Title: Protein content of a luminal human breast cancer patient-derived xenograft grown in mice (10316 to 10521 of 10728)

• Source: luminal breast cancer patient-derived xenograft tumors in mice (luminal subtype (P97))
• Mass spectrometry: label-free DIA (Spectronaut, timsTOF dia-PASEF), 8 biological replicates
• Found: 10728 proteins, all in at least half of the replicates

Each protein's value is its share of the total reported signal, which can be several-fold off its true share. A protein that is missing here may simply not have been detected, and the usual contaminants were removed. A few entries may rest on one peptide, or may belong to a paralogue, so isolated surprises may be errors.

TGFBR3 (Transforming growth factor beta receptor type 3) [Q03167] from Homo sapiens: 0.51 ppm, found in 5 of 8; Naa30 (N-alpha-acetyltransferase 30) [Q8CES0] from Mus musculus: 0.51 ppm; Atp9a (Probable phospholipid-transporting ATPase IIA) [O70228] from Mus musculus: 0.51 ppm, found in 6 of 8; Rab28 (Ras-related protein Rab-28) [Q99KL7] from Mus musculus: 0.51 ppm; Denr (Density-regulated protein) [Q9CQJ6] from Mus musculus: 0.51 ppm; MKRN3 (E3 ubiquitin-protein ligase makorin-3) [Q13064] from Homo sapiens: 0.5 ppm; Rasa2 (Ras GTPase-activating protein 2) [P58069] from Mus musculus: 0.5 ppm, found in 7 of 8; Abitram (Protein Abitram) [Q80ZQ9] from Mus musculus: 0.5 ppm; Mnat1 (CDK-activating kinase assembly factor MAT1) [P51949] from Mus musculus: 0.5 ppm, found in 4 of 8; SALL1 (Sal-like protein 1) [Q9NSC2] from Homo sapiens: 0.5 ppm, found in 6 of 8; HELB (DNA helicase B) [Q8NG08] from Homo sapiens: 0.5 ppm, found in 7 of 8; Mxra7 (Matrix-remodeling-associated protein 7) [Q9CZH7] from Mus musculus: 0.5 ppm; Pip5k1b (Phosphatidylinositol 4-phosphate 5-kinase type-1 beta) [P70181] from Mus musculus: 0.5 ppm, found in 5 of 8; Cnn1 (Calponin-1) [Q08091] from Mus musculus: 0.5 ppm; Mtif2 (Translation initiation factor IF-2, mitochondrial) [Q91YJ5] from Mus musculus: 0.5 ppm, found in 7 of 8; ZNF184 (Zinc finger protein 184) [Q99676] from Homo sapiens: 0.5 ppm, found in 7 of 8; Myo1a (Unconventional myosin-Ia) [O88329] from Mus musculus: 0.5 ppm, found in 5 of 8; Atad2 (ATPase family AAA domain-containing protein 2) [Q8CDM1] from Mus musculus: 0.5 ppm; Med23 (Mediator of RNA polymerase II transcription subunit 23) [Q80YQ2] from Mus musculus: 0.49 ppm; NKX3-1 (Homeobox protein Nkx-3.1) [Q99801] from Homo sapiens: 0.49 ppm; Pus10 (tRNA pseudouridine synthase Pus10) [Q9D3U0] from Mus musculus: 0.49 ppm, found in 7 of 8; MINDY2 (Ubiquitin carboxyl-terminal hydrolase MINDY-2) [Q8NBR6] from Homo sapiens: 0.49 ppm; FLYWCH1 (FLYWCH-type zinc finger-containing protein 1) [Q4VC44] from Homo sapiens: 0.49 ppm, found in 6 of 8; Cobll1 (Cordon-bleu protein-like 1) [Q3UMF0] from Mus musculus: 0.49 ppm, found in 7 of 8; Obscn (Obscurin) [A2AAJ9] from Mus musculus: 0.49 ppm, found in 4 of 8; Atp1a4 (Sodium/potassium-transporting ATPase subunit alpha-4) [Q9WV27] from Mus musculus: 0.49 ppm, found in 7 of 8; COQ2 (4-hydroxybenzoate polyprenyltransferase, mitochondrial) [Q96H96] from Homo sapiens: 0.49 ppm; BRF2 (Transcription factor IIIB 50 kDa subunit) [Q9HAW0] from Homo sapiens: 0.49 ppm; TMPRSS2 (Transmembrane protease serine 2) [O15393] from Homo sapiens: 0.49 ppm, found in 4 of 8.
SLC7A6 (Y+L amino acid transporter 2) [Q92536] from Homo sapiens: 0.48 ppm, found in 6 of 8; SLC35F2 (Solute carrier family 35 member F2) [Q8IXU6] from Homo sapiens: 0.48 ppm; DSC2 (Desmocollin-2) [Q02487] from Homo sapiens: 0.48 ppm, found in 4 of 8; Dnajb1 (DnaJ homolog subfamily B member 1) [Q9QYJ3] from Mus musculus: 0.48 ppm; KPNA5 (Importin subunit alpha-6) [O15131] from Homo sapiens: 0.48 ppm; Ehmt1 (Histone-lysine N-methyltransferase EHMT1) [Q5DW34] from Mus musculus: 0.47 ppm, found in 7 of 8; Tubgcp2 (Gamma-tubulin complex component 2) [Q921G8] from Mus musculus: 0.47 ppm, found in 6 of 8; Krt20 (Keratin, type I cytoskeletal 20) [Q9D312] from Mus musculus: 0.47 ppm, found in 5 of 8; Golim4 (Golgi integral membrane protein 4) [Q8BXA1] from Mus musculus: 0.47 ppm, found in 6 of 8; Tjp3 (Tight junction protein ZO-3) [Q9QXY1] from Mus musculus: 0.47 ppm, found in 4 of 8; Tp73 (Tumor protein p73) [Q9JJP2] from Mus musculus: 0.47 ppm; Yy1 (Transcriptional repressor protein YY1) [Q00899] from Mus musculus: 0.46 ppm; NCKAP5L (Nck-associated protein 5-like) [Q9HCH0] from Homo sapiens: 0.46 ppm; PRMT2 (Protein arginine N-methyltransferase 2) [P55345] from Homo sapiens: 0.46 ppm; SLC38A2 (Sodium-coupled neutral amino acid symporter 2) [Q96QD8] from Homo sapiens: 0.46 ppm; Clec10a (C-type lectin domain family 10 member A) [P49300] from Mus musculus: 0.46 ppm; TASP1 (Threonine aspartase 1) [Q9H6P5] from Homo sapiens: 0.46 ppm, found in 7 of 8; Urm1 (Ubiquitin-related modifier 1) [Q9D2P4] from Mus musculus: 0.46 ppm, found in 7 of 8; Ckap2 (Cytoskeleton-associated protein 2) [Q3V1H1] from Mus musculus: 0.46 ppm, found in 7 of 8; Zdhhc5 (Palmitoyltransferase ZDHHC5) [Q8VDZ4] from Mus musculus: 0.46 ppm; Nek9 (Serine/threonine-protein kinase Nek9) [Q8K1R7] from Mus musculus: 0.46 ppm, found in 5 of 8; SGO2 (Shugoshin 2) [Q562F6] from Homo sapiens: 0.46 ppm, found in 7 of 8; Pdpk1 (3-phosphoinositide-dependent protein kinase 1) [Q9Z2A0] from Mus musculus: 0.46 ppm; Pik3r4 (Phosphoinositide 3-kinase regulatory subunit 4) [Q8VD65] from Mus musculus: 0.45 ppm; Entpd5 (Ectonucleoside triphosphate diphosphohydrolase 5) [Q9WUZ9] from Mus musculus: 0.45 ppm, found in 7 of 8; H2-Ab1 (H-2 class II histocompatibility antigen, A-Q beta chain) [P06342] from Mus musculus: 0.45 ppm; Cdk13 (Cyclin-dependent kinase 13) [Q69ZA1] from Mus musculus: 0.45 ppm, found in 5 of 8; KLHL5 (Kelch-like protein 5) [Q96PQ7] from Homo sapiens: 0.45 ppm, found in 6 of 8; Ipo8 (Importin-8) [Q7TMY7] from Mus musculus: 0.45 ppm.
Tmem63a (Mechanosensitive cation channel TMEM63A) [Q91YT8] from Mus musculus: 0.45 ppm; USP35 (Ubiquitin carboxyl-terminal hydrolase 35) [Q9P2H5] from Homo sapiens: 0.45 ppm; Gfm2 (Ribosome-releasing factor 2, mitochondrial) [Q8R2Q4] from Mus musculus: 0.45 ppm, found in 5 of 8; Sned1 (Sushi, nidogen and EGF-like domain-containing protein 1) [Q70E20] from Mus musculus: 0.45 ppm, found in 7 of 8; MAFF (Transcription factor MafF) [Q9ULX9] from Homo sapiens: 0.44 ppm, found in 5 of 8; SOD3 (Extracellular superoxide dismutase [Cu-Zn]) [P08294] from Homo sapiens: 0.44 ppm; PINX1 (PIN2/TERF1-interacting telomerase inhibitor 1) [Q96BK5] from Homo sapiens: 0.44 ppm, found in 6 of 8; Odr4 (Protein odr-4 homolog) [Q4PJX1] from Mus musculus: 0.44 ppm, found in 7 of 8; Bop1 (Ribosome biogenesis protein BOP1) [P97452] from Mus musculus: 0.44 ppm; TSC22D2 (TSC22 domain family protein 2) [O75157] from Homo sapiens: 0.44 ppm, found in 7 of 8; NOMO1 (BOS complex subunit NOMO1) [Q15155] from Homo sapiens: 0.44 ppm; SYTL3 (Synaptotagmin-like protein 3) [Q4VX76] from Homo sapiens: 0.44 ppm; RFFL (E3 ubiquitin-protein ligase rififylin) [Q8WZ73] from Homo sapiens: 0.44 ppm, found in 6 of 8; Nudt16l1 (Tudor-interacting repair regulator protein) [Q8VHN8] from Mus musculus: 0.43 ppm, found in 7 of 8; Ehbp1 (EH domain-binding protein 1) [Q69ZW3] from Mus musculus: 0.43 ppm; Crbn (Protein cereblon) [Q8C7D2] from Mus musculus: 0.43 ppm, found in 5 of 8; Arid1a (AT-rich interactive domain-containing protein 1A) [A2BH40] from Mus musculus: 0.43 ppm; Rps19bp1 (Active regulator of SIRT1) [Q8C6B9] from Mus musculus: 0.43 ppm; TTC8 (Tetratricopeptide repeat protein 8) [Q8TAM2] from Homo sapiens: 0.43 ppm; Tcf12 (Transcription factor 12) [Q61286] from Mus musculus: 0.43 ppm; DUSP22 (Dual specificity protein phosphatase 22) [Q9NRW4] from Homo sapiens: 0.43 ppm, found in 7 of 8; PWWP3A (PWWP domain-containing DNA repair factor 3A) [Q2TAK8] from Homo sapiens: 0.43 ppm, found in 6 of 8; ZNF91 (Zinc finger protein 91) [Q05481] from Homo sapiens: 0.43 ppm, found in 7 of 8; ARHGEF35 (Rho guanine nucleotide exchange factor 35) [A5YM69] from Homo sapiens: 0.43 ppm; Agap3 (Arf-GAP with GTPase, ANK repeat and PH domain-containing protein 3) [Q8VHH5] from Mus musculus: 0.43 ppm; WASH6P (WAS protein family homolog 6) [Q9NQA3] from Homo sapiens: 0.43 ppm; Gm2a (Ganglioside GM2 activator) [Q60648] from Mus musculus: 0.43 ppm; Eml3 (Echinoderm microtubule-associated protein-like 3) [Q8VC03] from Mus musculus: 0.43 ppm; Bckdk (Branched-chain alpha-ketoacid dehydrogenase kinase) [O55028] from Mus musculus: 0.43 ppm, found in 6 of 8.
Nf1 (Neurofibromin) [Q04690] from Mus musculus: 0.42 ppm, found in 7 of 8; Sbno1 (Protein strawberry notch homolog 1) [Q689Z5] from Mus musculus: 0.42 ppm, found in 7 of 8; Slc16a11 (Monocarboxylate transporter 11) [Q5NC32] from Mus musculus: 0.42 ppm; DYNLT2B (Dynein light chain Tctex-type protein 2B) [Q8WW35] from Homo sapiens: 0.42 ppm; Med11 (Mediator of RNA polymerase II transcription subunit 11) [Q9D8C6] from Mus musculus: 0.42 ppm; CBLC (E3 ubiquitin-protein ligase CBL-C) [Q9ULV8] from Homo sapiens: 0.42 ppm, found in 6 of 8; Thoc2 (THO complex subunit 2) [B1AZI6] from Mus musculus: 0.42 ppm, found in 7 of 8; THUMPD2 (U6 snRNA (guanine-N(2))-methyltransferase THUMPD2) [Q9BTF0] from Homo sapiens: 0.41 ppm, found in 7 of 8; Nfatc2ip (NFATC2-interacting protein) [O09130] from Mus musculus: 0.41 ppm; FBXO6 (F-box only protein 6) [Q9NRD1] from Homo sapiens: 0.41 ppm; RGPD1/RGPD2 (RANBP2-like and GRIP domain-containing protein 1) [P0DJD0] from Homo sapiens: 0.41 ppm, found in 5 of 8; PGAM4 (Probable phosphoglycerate mutase 4) [Q8N0Y7] from Homo sapiens: 0.41 ppm, found in 6 of 8; Cnot1 (CCR4-NOT transcription complex subunit 1) [Q6ZQ08] from Mus musculus: 0.41 ppm, found in 7 of 8; CEACAM1 (Cell adhesion molecule CEACAM1) [P13688] from Homo sapiens: 0.41 ppm; Dus3l (tRNA-dihydrouridine(47) synthase [NAD(P)(+)]-like) [Q91XI1] from Mus musculus: 0.41 ppm; Tbck (TBC domain-containing protein kinase-like protein) [Q8BM85] from Mus musculus: 0.4 ppm, found in 4 of 8; Qrich1 (Transcriptional regulator QRICH1) [Q3UA37] from Mus musculus: 0.4 ppm; RAB36 (Ras-related protein Rab-36) [O95755] from Homo sapiens: 0.4 ppm, found in 5 of 8; Arfgef1 (Brefeldin A-inhibited guanine nucleotide-exchange protein 1) [G3X9K3] from Mus musculus: 0.4 ppm, found in 7 of 8; Arhgef6 (Rho guanine nucleotide exchange factor 6) [Q8K4I3] from Mus musculus: 0.4 ppm; Polrmt (DNA-directed RNA polymerase, mitochondrial) [Q8BKF1] from Mus musculus: 0.4 ppm, found in 6 of 8; Cyp4f3 (Cytochrome P450 4F3) [Q99N16] from Mus musculus: 0.4 ppm; Racgap1 (Rac GTPase-activating protein 1) [Q9WVM1] from Mus musculus: 0.4 ppm, found in 6 of 8; Tomm70 (Mitochondrial import receptor subunit TOM70) [Q9CZW5] from Mus musculus: 0.39 ppm; Tcaf2 (TRPM8 channel-associated factor 2) [Q921K8] from Mus musculus: 0.39 ppm; GPRIN2 (G protein-regulated inducer of neurite outgrowth 2) [O60269] from Homo sapiens: 0.39 ppm; HSPB6 (Heat shock protein beta-6) [O14558] from Homo sapiens: 0.39 ppm, found in 4 of 8; Wtap (Pre-mRNA-splicing regulator WTAP) [Q9ER69] from Mus musculus: 0.39 ppm; PIK3IP1 (Phosphoinositide-3-kinase-interacting protein 1) [Q96FE7] from Homo sapiens: 0.39 ppm.
Lsg1 (Large subunit GTPase 1 homolog) [Q3UM18] from Mus musculus: 0.39 ppm; Tbc1d17 (TBC1 domain family member 17) [Q8BYH7] from Mus musculus: 0.38 ppm; Ttbk1 (Tau-tubulin kinase 1) [Q6PCN3] from Mus musculus: 0.38 ppm, found in 5 of 8; Ubr5 (E3 ubiquitin-protein ligase UBR5) [Q80TP3] from Mus musculus: 0.38 ppm, found in 7 of 8; Nmnat3 (Nicotinamide/nicotinic acid mononucleotide adenylyltransferase 3) [Q99JR6] from Mus musculus: 0.38 ppm; Lins1 (Protein Lines homolog 1) [Q3U1D0] from Mus musculus: 0.38 ppm, found in 6 of 8; Ppm1h (Protein phosphatase 1H) [Q3UYC0] from Mus musculus: 0.38 ppm; HAUS7 (HAUS augmin-like complex subunit 7) [Q99871] from Homo sapiens: 0.37 ppm; Ppp1r14a (Protein phosphatase 1 regulatory subunit 14A) [Q91VC7] from Mus musculus: 0.37 ppm, found in 7 of 8; Smc6 (Structural maintenance of chromosomes protein 6) [Q924W5] from Mus musculus: 0.37 ppm; ESCO2 (N-acetyltransferase ESCO2) [Q56NI9] from Homo sapiens: 0.37 ppm, found in 7 of 8; ATP6V0D2 (V-type proton ATPase subunit d 2) [Q8N8Y2] from Homo sapiens: 0.37 ppm, found in 5 of 8; ZNF746 (Zinc finger protein 746) [Q6NUN9] from Homo sapiens: 0.37 ppm, found in 4 of 8; PDE5A (cGMP-specific 3',5'-cyclic phosphodiesterase) [O76074] from Homo sapiens: 0.37 ppm, found in 5 of 8; SAYSD1 (SAYSvFN domain-containing protein 1) [Q9NPB0] from Homo sapiens: 0.37 ppm; SIRT6 (NAD-dependent protein deacylase sirtuin-6) [Q8N6T7] from Homo sapiens: 0.36 ppm; Wars2 (Tryptophan--tRNA ligase, mitochondrial) [Q9CYK1] from Mus musculus: 0.36 ppm, found in 4 of 8; DGAT2 (Diacylglycerol O-acyltransferase 2) [Q96PD7] from Homo sapiens: 0.36 ppm, found in 6 of 8; Rps19 (Small ribosomal subunit protein eS19) [Q9CZX8] from Mus musculus: 0.36 ppm, found in 7 of 8; Coq5 (2-methoxy-6-polyprenyl-1,4-benzoquinol methylase, mitochondrial) [Q9CXI0] from Mus musculus: 0.36 ppm, found in 4 of 8; RASSF10 (Ras association domain-containing protein 10) [A6NK89] from Homo sapiens: 0.36 ppm; KIT (Mast/stem cell growth factor receptor Kit) [P10721] from Homo sapiens: 0.36 ppm, found in 4 of 8; ZBTB1 (Zinc finger and BTB domain-containing protein 1) [Q9Y2K1] from Homo sapiens: 0.36 ppm; NDFIP2 (NEDD4 family-interacting protein 2) [Q9NV92] from Homo sapiens: 0.35 ppm; Retsat (All-trans-retinol 13,14-reductase) [Q64FW2] from Mus musculus: 0.35 ppm, found in 6 of 8; Exoc6 (Exocyst complex component 6) [Q8R313] from Mus musculus: 0.35 ppm, found in 5 of 8; Atg2b (Autophagy-related protein 2 homolog B) [Q80XK6] from Mus musculus: 0.35 ppm, found in 7 of 8; Tmem132e (Transmembrane protein 132E) [Q6IEE6] from Mus musculus: 0.35 ppm, found in 4 of 8; Lifr (Leukemia inhibitory factor receptor) [P42703] from Mus musculus: 0.35 ppm.
Ubr1 (E3 ubiquitin-protein ligase UBR1) [O70481] from Mus musculus: 0.35 ppm; Tmem30a (Cell cycle control protein 50A) [Q8VEK0] from Mus musculus: 0.35 ppm, found in 7 of 8; ARAP2 (Arf-GAP with Rho-GAP domain, ANK repeat and PH domain-containing protein 2) [Q8WZ64] from Homo sapiens: 0.35 ppm, found in 7 of 8; FAM200C (Protein FAM200C) [Q8IZ13] from Homo sapiens: 0.35 ppm, found in 7 of 8; Gatd3 (Glutamine amidotransferase-like class 1 domain-containing protein 3, mitochondrial) [Q9D172] from Mus musculus: 0.35 ppm; RBL2 (Retinoblastoma-like protein 2) [Q08999] from Homo sapiens: 0.34 ppm, found in 6 of 8; Cops9 (COP9 signalosome complex subunit 9) [Q3U898] from Mus musculus: 0.34 ppm; Rrp1b (Ribosomal RNA processing protein 1 homolog B) [Q91YK2] from Mus musculus: 0.34 ppm; Prkdc (DNA-dependent protein kinase catalytic subunit) [P97313] from Mus musculus: 0.34 ppm, found in 6 of 8; Nde1 (Nuclear distribution protein nudE homolog 1) [Q9CZA6] from Mus musculus: 0.34 ppm, found in 6 of 8; MMS22L (Protein MMS22-like) [Q6ZRQ5] from Homo sapiens: 0.34 ppm, found in 5 of 8; TDRP (Testis development-related protein) [Q86YL5] from Homo sapiens: 0.34 ppm, found in 4 of 8; Cog3 (Conserved oligomeric Golgi complex subunit 3) [Q8CI04] from Mus musculus: 0.34 ppm; Ccdc186 (Coiled-coil domain-containing protein 186) [Q8C9S4] from Mus musculus: 0.34 ppm; Trafd1 (TRAF-type zinc finger domain-containing protein 1) [Q3UDK1] from Mus musculus: 0.33 ppm; FOXC1 (Forkhead box protein C1) [Q12948] from Homo sapiens: 0.33 ppm, found in 7 of 8; RGS12 (Regulator of G-protein signaling 12) [O14924] from Homo sapiens: 0.33 ppm, found in 4 of 8; Aip (AH receptor-interacting protein) [O08915] from Mus musculus: 0.33 ppm; Elf2 (ETS-related transcription factor Elf-2) [Q9JHC9] from Mus musculus: 0.33 ppm, found in 6 of 8; Gask1b (Golgi-associated kinase 1B) [Q3UPI1] from Mus musculus: 0.33 ppm, found in 5 of 8; Clptm1 (Putative lipid scramblase CLPTM1) [Q8VBZ3] from Mus musculus: 0.33 ppm; PTPN18 (Tyrosine-protein phosphatase non-receptor type 18) [Q99952] from Homo sapiens: 0.33 ppm; PEAK1 (Inactive tyrosine-protein kinase PEAK1) [Q9H792] from Homo sapiens: 0.33 ppm, found in 4 of 8; SPEG (Striated muscle preferentially expressed protein kinase) [Q15772] from Homo sapiens: 0.33 ppm; HAGHL (Hydroxyacylglutathione hydrolase-like protein) [Q6PII5] from Homo sapiens: 0.32 ppm, found in 5 of 8; Sepsecs (O-phosphoseryl-tRNA(Sec) selenium transferase) [Q6P6M7] from Mus musculus: 0.32 ppm, found in 7 of 8; Sbf1 (Myotubularin-related protein 5) [Q6ZPE2] from Mus musculus: 0.32 ppm, found in 6 of 8; SLC15A4 (Solute carrier family 15 member 4) [Q8N697] from Homo sapiens: 0.32 ppm, found in 4 of 8; RNF135 (E3 ubiquitin-protein ligase RNF135) [Q8IUD6] from Homo sapiens: 0.32 ppm, found in 7 of 8.
Prmt3 (Protein arginine N-methyltransferase 3) [Q922H1] from Mus musculus: 0.32 ppm; EYA2 (Protein phosphatase EYA2) [O00167] from Homo sapiens: 0.32 ppm, found in 7 of 8; Ttc19 (Tetratricopeptide repeat protein 19, mitochondrial) [Q8CC21] from Mus musculus: 0.31 ppm; Rnf115 (E3 ubiquitin-protein ligase RNF115) [Q9D0C1] from Mus musculus: 0.31 ppm; C18orf21 (UPF0711 protein C18orf21) [Q32NC0] from Homo sapiens: 0.31 ppm; Zfpl1 (Zinc finger protein-like 1) [Q9DB43] from Mus musculus: 0.31 ppm; ZKSCAN4 (Zinc finger protein with KRAB and SCAN domains 4) [Q969J2] from Homo sapiens: 0.31 ppm; Wdr3 (WD repeat-containing protein 3) [Q8BHB4] from Mus musculus: 0.31 ppm, found in 7 of 8; CGRRF1 (Cell growth regulator with RING finger domain protein 1) [Q99675] from Homo sapiens: 0.31 ppm, found in 7 of 8; FAM221A (Protein FAM221A) [A4D161] from Homo sapiens: 0.31 ppm, found in 4 of 8; Shprh (E3 ubiquitin-protein ligase SHPRH) [Q7TPQ3] from Mus musculus: 0.31 ppm, found in 4 of 8; Usp28 (Ubiquitin carboxyl-terminal hydrolase 28) [Q5I043] from Mus musculus: 0.3 ppm; Aicda (Single-stranded DNA cytosine deaminase) [Q9WVE0] from Mus musculus: 0.3 ppm; Itgae (Integrin alpha-E) [Q60677] from Mus musculus: 0.3 ppm, found in 5 of 8; ZNF330 (Zinc finger protein 330) [Q9Y3S2] from Homo sapiens: 0.3 ppm; Fmo1 (Flavin-containing monooxygenase 1) [P50285] from Mus musculus: 0.3 ppm; Acsf3 (Malonate--CoA ligase ACSF3, mitochondrial) [Q3URE1] from Mus musculus: 0.3 ppm; BDNF (Neurotrophic factor BDNF precursor form) [P23560] from Homo sapiens: 0.3 ppm, found in 4 of 8; Fank1 (Fibronectin type 3 and ankyrin repeat domains 1 protein) [Q9DAM9] from Mus musculus: 0.29 ppm, found in 6 of 8; Adat3 (Probable inactive tRNA-specific adenosine deaminase-like protein 3) [Q6PAT0] from Mus musculus: 0.29 ppm, found in 7 of 8; APOBEC3D (DNA dC->dU-editing enzyme APOBEC-3D) [Q96AK3] from Homo sapiens: 0.29 ppm, found in 6 of 8; SLC36A4 (Neutral amino acid uniporter 4) [Q6YBV0] from Homo sapiens: 0.29 ppm; RARRES1 (Retinoic acid receptor responder protein 1) [P49788] from Homo sapiens: 0.29 ppm, found in 7 of 8; PTPN3 (Tyrosine-protein phosphatase non-receptor type 3) [P26045] from Homo sapiens: 0.28 ppm, found in 6 of 8; Cntrl (Centriolin) [A2AL36] from Mus musculus: 0.28 ppm; Abraxas2 (BRISC complex subunit Abraxas 2) [Q3TCJ1] from Mus musculus: 0.28 ppm; Mepce (7SK snRNA methylphosphate capping enzyme) [Q8K3A9] from Mus musculus: 0.28 ppm; Tia1 (Cytotoxic granule associated RNA binding protein TIA1) [P52912] from Mus musculus: 0.28 ppm; Isy1 (Pre-mRNA-splicing factor ISY1 homolog) [Q69ZQ2] from Mus musculus: 0.28 ppm, found in 6 of 8.
ZBED1 (E3 SUMO-protein ligase ZBED1) [O96006] from Homo sapiens: 0.28 ppm; ZNF562 (Zinc finger protein 562) [Q6V9R5] from Homo sapiens: 0.27 ppm; Gab1 (GRB2-associated-binding protein 1) [Q9QYY0] from Mus musculus: 0.27 ppm, found in 6 of 8.